== CAB39L Calcium binding protein 39 like, Macaca fascicularis ==

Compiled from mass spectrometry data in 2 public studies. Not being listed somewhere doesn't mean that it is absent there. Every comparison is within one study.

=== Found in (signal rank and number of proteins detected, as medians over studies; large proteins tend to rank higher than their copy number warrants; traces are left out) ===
• cerebral cortex [#1800 of 5300 (1 study)]
• spinal cord [#2200 of 5200 (1 study)]

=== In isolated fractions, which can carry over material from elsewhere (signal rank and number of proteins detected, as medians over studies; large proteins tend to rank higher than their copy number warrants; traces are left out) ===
• cerebral cortex, synaptosomes [#1300 of 7900 (1 study)]